**Aedes aegypti 5574167 – ABC transporter domain-containing protein**

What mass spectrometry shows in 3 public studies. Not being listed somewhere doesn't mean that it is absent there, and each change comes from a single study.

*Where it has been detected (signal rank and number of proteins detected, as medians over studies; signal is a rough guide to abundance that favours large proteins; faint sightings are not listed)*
  testis (Aedes aegypti with Wolbachia pipientis)  no. 700 of 2400 (1 study)
  Aag-2 cells  no. 780 of 1400 (1 study)
  embryo (Aedes aegypti with Wolbachia pipientis)  no. 670 of 1000 (1 study)
  midgut  no. 1300 of 2900 (1 study)